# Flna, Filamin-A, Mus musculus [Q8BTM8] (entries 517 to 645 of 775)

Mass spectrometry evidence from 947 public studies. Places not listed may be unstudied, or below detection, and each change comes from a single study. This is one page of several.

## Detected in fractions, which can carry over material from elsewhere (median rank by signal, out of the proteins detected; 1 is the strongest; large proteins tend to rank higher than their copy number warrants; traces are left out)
- liver, nuclear extract: rank 970 of 6500 (1 study)
- adipocytes, extracellular vesicles: rank 520 of 1800 (1 study)
- brown adipocytes, mitochondria: rank 800 of 3200 (1 study)
- skeletal muscle, soluble fraction: rank 860 of 3100 (1 study)
- brain, membranes: rank 980 of 3900 (1 study)
- liver, cytoplasm: rank 1300 of 6600 (1 study)
- hippocampus, cytosol: rank 1600 of 7800 (1 study)
- liver, membranes: rank 1000 of 3500 (1 study)
- hippocampus, synaptosomes: rank 2400 of 8100 (1 study)

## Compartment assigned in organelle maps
- cytosol: RAW264.7 cells
- actin-binding proteins: cortical neurons

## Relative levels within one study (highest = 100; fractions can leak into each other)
- mesangial cells 100, podocytes 9, glomerular endothelial cells 8
- spleen 100, lung 60, kidney 43, heart 43, down to liver 34
- kidney 100, liver 30, brain 24
- intestinal smooth muscle 100, intestinal crypt (Paneth cell-enriched) 8, intestinal villus 6
- lung 100, thymus 27, spleen 19, kidney 1
- tendon 100, muscle-tendon junction 29, skeletal muscle 21
- cultured microglia 100, BV-2 cells 38, microglia 8
- kidney 100, liver 41, brain 37
- stomach 100, large intestine 91, spleen 40, bone marrow 32, down to brain 2
- paw skin 100, sciatic nerve 73, dorsal root ganglion 37, dorsal spinal cord 15
- fractions of neural stem cells: cytosol 100, whole 53, nucleus 24
- cerebellum 100, septum 83, olfactory bulb 66, hippocampus 65, down to striatum 43
- fractions of 4T1 cells: motile vesicles 100, blebbisomes 98, large extracellular vesicles 25, 2800 g pellet 19, down to small extracellular vesicles 16

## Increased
- primary B cells from mouse lymph nodes; MYCi361 vs untreated, both activated: 1.5x (n=3)
- bronchoalveolar lavage fluid of mice; LPS (48 h) vs unchallenged, wild type mice: 4.3x
- bronchoalveolar lavage fluid of mice; LPS (48 h) vs unchallenged, mannose receptor knockout mice: 5.9x
- C2C12 mouse myotubes; sorafenib vs DMSO: 1.9x (n=3)
- cerebral cortex of E18.5 mouse embryos with floxed Cap1 alleles; CAP1 knockout (Nestin-Cre) vs wild type: 1.6x (n=4)
- EpCAM+ colonic epithelial cells sorted from distal colon of C57BL/6 mice; C. rodentium-attached vs non-attached cells, wild-type infection at 6 dpi: 1.8x (n=3)
- EpCAM+ colonic epithelial cells sorted from distal colon of C57BL/6 mice; C. rodentium-attached vs non-attached cells, CRM12 infection at 6 dpi: 1.7x (n=3)
- corpus callosum of mice; lysolecithin lesion at 7 dpi vs no injection: 4.2x (n=4)
- corpus callosum of mice; lysolecithin lesion at 14 dpi vs no injection: 4x (n=5)
- mouse embryonic stem cells (E14TG2a) differentiated towards epiblast-like cells; 48 h of epiblast-like cell induction vs untreated: 1.6x (n=4)
- mouse embryonic stem cells (E14TG2a) differentiated towards epiblast-like cells; 72 h of epiblast-like cell induction vs untreated: 2.1x (n=4)
- mouse E14Tg2a embryonic stem cells; serum/LIF steady state vs 2iL ground state: 3.2x (n=3)
- mouse E14Tg2a embryonic stem cells; 2iL to serum/LIF for 7 days vs 2iL: 2.2x (n=3)
- epiblast-like cells differentiated for 48 h from mouse J1 embryonic stem cells vs naive mouse J1 embryonic stem cells cultured in 2i/LIF; epiblast-like cells (48 h differentiation) vs naive embryonic stem cells, both wild type: 1.7x (n=3)
- epididymal visceral white adipose tissue of mice; 8 weeks high-fat diet vs 8 weeks regular chow: 1.9x (n=5)
- epididymal visceral white adipose tissue of mice; 4 weeks high-fat diet then 4 weeks chow vs 8 weeks regular chow: 2.4x (n=5)
- mouse EPP2 pancreatic cancer cells with doxycycline-induced Cas9; Ctu1 knockout vs control, both with 50 nM rapamycin: 1.5x (n=5)
- medium conditioned for 24 h by gonadal white adipose tissue adipocytes from high-fat-diet-fed mice; medium from Atg7 knockout adipocytes vs medium from wild type adipocytes, both on high-fat diet: 1.9x (n=4)
- conditioned medium (secretome) of cultured wild-type mouse hepatocytes; TGFB1 vs untreated, in wild-type hepatocytes: 1.5x (n=4)
- neutrophils differentiated from mouse Hoxb8 cells for 4 days vs mouse Hoxb8 cell-derived progenitors, before differentiation; day 4 neutrophils vs day 0 progenitors, control cells: 3.9x (n=3)
- immortalized adult-derived mouse microglial (IMG) cells; LPS (24 h) vs untreated, in wild type cells: 1.6x (n=3)
- immortalized bone-marrow-derived macrophages from mice; Pam3CSK4 (100 ng/mL, 6 h) vs untreated: 1.9x (n=3)
- immortalized bone-marrow-derived macrophages from mice; extracellular Kdo2-lipid A (1 ng/mL, 24 h) vs untreated: 1.9x (n=3)
- immortalized bone-marrow-derived macrophages from mice; Pam3CSK4 priming then transfected Kdo2-lipid A vs untreated: 2.1x (n=3)
- immortalized bone-marrow-derived macrophages from mice; Pam3CSK4 priming then transfected lipid IVa vs untreated: 1.7x (n=3)
- J774.2 mouse macrophage cells; Mycobacterium tuberculosis infection (MOI 5, 24 h) vs uninfected: 1.8x (n=3)
- kidney of adult mice; unilateral ureteral obstruction vs sham operation: 6.1x (n=5)
- extracted fraction of kidneys from mice; Pkd1nl/nl vs wild type: 2.5x (n=4)
- kidney of mice with hepatocyte-specific Uox deletion and control mice; liver-specific Uox knockout vs control: 1.5x (n=6)
- livers of 5-week-old HyD-LIR flox/flox mice; hepatocyte-specific HyD-LIR-Venus expression (Alb-Cre) vs HyD-LIR flox/flox control without Cre: 2.4x
- liver of male C57BL/6 mice; CCl4 vs olive oil control: 2.4x (n=3)
- liver of adult C57BL/6 mice; NRF1 knockout vs control: 3.7x (n=12)
- liver of mice; HPRT1 DsiRNA lipid nanoparticles vs no lipid nanoparticles, wild type: 1.5x (n=3)
- livers of adult female mice after 24 h fasting; hepatocyte Tsc1 knockout with RagA GTP vs wild type: 1.7x (n=4)
- liver of mice; advanced NASH (fibrotic) vs normal: 2x (n=8)
- liver of Ldlr-deficient mice; high-fat diet vs regular chow diet, 3 months: 2.2x (n=6)
- liver of Ldlr-deficient mice; high-fat diet vs regular chow diet, 6 months: 1.9x (n=6)
- cytoplasmic fraction of livers from 3-month-old C57BL/6 mice; hepatocyte-specific Atg7 knockout vs control: 3.5x
- cytoplasmic fraction of livers from 3-month-old C57BL/6 mice; hepatocyte Atg7 knockout with p62 S351A vs control: 3.3x
- liver of adult male mice; fast food-mimicking diet vs low-fat diet, both at 22 °C for 24 weeks: 1.6x (n=6)
- acutely isolated (CD11b MACS) microglia from mice; Cln3Δex7/8 homozygous vs control, at 12 months of age: 1.6x (n=4)
- mouse NIH/3T3 fibroblasts; cycloheximide vs control: 1.7x (n=4)
- oocytes isolated from mouse ovaries; postnatal day 5 vs day 2: 3.2x (n=6)
- oocytes isolated from mouse ovaries; postnatal day 15 vs day 10: 2x (n=6)
- pancreas of mice; cerulein-induced acute pancreatitis vs sham: 1.8x (n=6)
- pancreatic islets of female mice; beta-cell Vps41 knockout vs floxed control: 2.2x (n=3)
- neural retina of mice; AdipoR1 knockout vs wild type: 3x (n=6)
- retinas of adult C57BL/6J mice; Rho P23H/WT retinitis pigmentosa model vs wild type: 2.2x (n=8)
- retina of dark-reared C57BL/6J mice at about postnatal day 37; rd10 retinal degeneration vs wild type, both dark-reared: 2.7x (n=4)
- retinas of young adult C57BL/6J mice raised in the dark until P28 then in cyclic light; rd10 retinal degeneration vs wild type: 17x (n=6)
- right ventricle of mice; Pkp2 conditional knockout vs control: 1.7x (n=5)
- sorted male germ cells from mouse testis; round spermatids vs late diplotene spermatocytes: 2.2x (n=3)
- skin of mice; skin incision vs sham: 1.6x (n=3)
- spinal cord of mice; spinal cord injury (7 days) vs sham: 9x (n=3)
- tears of adult female mice; corneal abrasion (18 h) vs basal, in Pax6+/+ mice: 1.7x (n=5)
- tears of adult male mice; corneal abrasion (18 h) vs basal, in Pax6+/- mutant mice: 3.3x (n=5)
- testis of 11-month-old male mice; human aromatase overexpression (AROM+) vs wild type: 3.6x (n=3)

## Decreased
- secreted proteins in concentrated culture supernatant of mouse 9091 pancreatic cancer cells; trametinib plus nintedanib (3 days) vs untreated: 1.6x (n=3)
- aorta arch of adult male Ldlr-/- mice; high-fat diet vs normal chow diet: 1.8x (n=5)
- aorta of Ldlr-deficient mice; high-fat diet vs regular chow diet, 6 months: 2.1x (n=4)
- primary B cells from mouse lymph nodes, activated in culture; LPS + IL-4 stimulation vs naive: 1.8x (n=3)
- primary B cells from mouse lymph nodes; activated vs naive: 2.5x (n=3)
- CD19+ B cells sorted from lymph nodes of adult C57BL/6 mice; LPS and IL-4 (24 h) vs naive: 1.6x (n=3)
- splenic CD23+ B cells from mice, purified and stimulated in vitro; TLR9 ligand added vs none, in wild-type B cells stimulated with anti-IgM and anti-CD40: 1.9x (n=4)
- splenic CD23+ B cells from mice, purified and stimulated in vitro; TLR9 ligand added vs none, in Rock1 knockout B cells stimulated with anti-IgM and anti-CD40: 1.8x (n=4)
- B cells purified from lymph nodes of adult C57BL/6 mice; anti-CD40 + IL-4 (40 h) vs naive: 2.4x (n=3)
- B cells purified from lymph nodes of adult C57BL/6 mice; anti-IgM (40 h) vs naive: 3.2x (n=3)
- B cells purified from lymph nodes of adult C57BL/6 mice; anti-IgM + anti-CD40 (40 h) vs naive: 3.6x (n=3)
- B cells purified from lymph nodes of adult C57BL/6 mice; anti-IgM + anti-CD40 + IL-4 (40 h) vs naive: 4.3x (n=3)
- B cells purified from lymph nodes of adult C57BL/6 mice; anti-IgM + IL-4 (40 h) vs naive: 4.3x (n=3)
- blastocysts from C57BL/6J female x PWK/PhJ male mice, cultured in vitro from 8-cell embryos vs full-grown oocytes of C57BL/6J female mice; blastocyst vs full-grown oocyte: 1.7x (n=2)
- blood plasma of C57BL/6 (Black) mice; 5 days after Trypanosoma brucei brucei infection vs before infection, in control Black mice: 5.8x (n=4)
- blood plasma of haptoglobin-knockout mice; 5 days after Trypanosoma brucei brucei infection vs before infection, in haptoglobin-knockout mice: 3.8x (n=4)
- brain of C57BL/6J mice; 4 weeks vs 1 week of age: 1.5x (n=9)
- conditioned serum-free medium of differentiated C2C12 myotubes; insulin (10 nM, 6 h) vs untreated: 1.5x (n=5)
- carotid artery and aortic vessel segments of ApoE-/- C57BL/6J mice on a high-fat diet after tandem stenosis surgery; unstable plaque vs healthy plaque-free artery: 2.7x (n=8)
- primary CD4+ T cells from mice transduced with an empty vector; CD3/CD28 activation for 48 h vs non-stimulated, empty vector: 1.5x (n=4)
- CD8+ T cells from wild-type mice; CD3/CD28 stimulation for 48 h vs not stimulated, Foxk1 knockout: 2.4x (n=4)
- cultured mouse cells with mutant ZNG1 vs cultured mouse cells with wild-type ZNG1; ZNG1 mutant vs wild type, both with Beng50: 1.7x (n=4)
- mouse embryonic fibroblasts and early iPSC colonies during reprogramming with Yamanaka factors; day 3 vs day 0 of reprogramming, wild-type: 2.4x (n=3)
- mouse embryonic fibroblasts and early iPSC colonies during reprogramming with Yamanaka factors; day 3 vs day 0 of reprogramming, CYLD-deficient: 2x (n=3)
- conditioned Opti-MEM medium (secretome) of doxycycline-induced Cas9 mouse embryonic fibroblasts; Dmxl1 and Dmxl2 double knockout vs control sgRNA: 2x (n=5)
- female 1.8 XX mouse embryonic stem cells; XO vs XX wild type: 1.7x (n=6)
- chromatin purified by SPACE from 46C mouse embryonic stem cells; 2i + LIF medium vs serum + LIF medium: 2.2x (n=2)
- ultrapure mitochondria isolated from hearts of 17-week-old mice; Ssbp1 knockout vs control: 1.6x (n=5)
- immortalised bone marrow-derived macrophages (iBMDM) from mice, control sgRNA; LPS (12 h) vs untreated: 1.7x (n=4)
- immortalized bone-marrow-derived macrophages from mice; extracellular lipid IVa vs extracellular Kdo2-lipid A (1 ng/mL, 24 h): 1.8x (n=3)
- immortalized mouse macrophages (wild type); LPS (6 h) vs untreated: 1.6x (n=3)
- immortalized mouse macrophages with CRISPR MARCKS knockout; LPS (6 h) vs untreated, in MARCKS knockout cells: 1.9x (n=3)
- intestinal epithelial cells isolated from the colon of mice; wild-type Citrobacter rodentium infection vs uninfected: 2x (n=2)
- mini-gut organoids grown from mouse Lgr5+ intestinal stem cells in Matrigel; differentiated enterocyte-like state (Wnt inhibition with IWP-2) vs crypt-like state (Wnt stimulation with CHIR99021): 3.4x (n=3)
- mini-gut organoids grown in Matrigel from mouse Lgr5+ intestinal stem cells; differentiated (Wnt inhibition, IWP-2) vs crypt-like (Wnt stimulation, CHIR99021): 3.4x (n=3)
- kidney of C57BL/6J mice; 4 weeks vs 1 week of age: 2.1x (n=10)
- leukemia stem cell-enriched GFP+Kit+ bone marrow cells from mice transplanted with LSK cells transduced with an oncogene; AML1-ETO-driven vs MLL-AF9-driven leukemia: 1.8x (n=4)
- liver of male C57BL/6 mice; NPLC0393 vs no NPLC0393, both with CCl4: 1.8x (n=3)
- liver of C57BL/6J mice; 4 weeks vs 1 week of age: 2x (n=10)
- MutuDC dendritic cell line from mouse; CpG vs mock: 2.6x (n=3)
- MutuDC dendritic cell line from mouse; bafilomycin A1 vs mock: 12x (n=3)
- naive CD4+ T cells purified from spleens of mice; 24 h activation with anti-CD3/CD28 vs resting, young mice: 2.1x (n=3)
- neocortex lysate of CD-1 mice; E15.5 vs E14: 2.2x (n=3)
- neocortex lysate of CD-1 mice; P0 vs E17: 2.3x (n=3)
- fully grown oocytes of adult mice; metaphase I vs germinal vesicle stage: 11x (n=2)
- FACS-sorted preCFU-E progenitors (Lin- Sca-1- c-kit+ CD41- FcgRII/III- CD150+ CD105+) from mouse bone marrow; Ptbp1 knockout vs wild type: 1.8x (n=3)
- FACS-sorted preMegE progenitors (Lin- Sca-1- c-kit+ CD41- FcgRII/III- CD150+ CD105-) from mouse bone marrow; Ptbp1 knockout vs wild type: 1.5x (n=3)
- serum-free conditioned medium of mouse RAW264.7 macrophage cells; DMXAA (4 h) vs DMSO: 1.8x (n=3)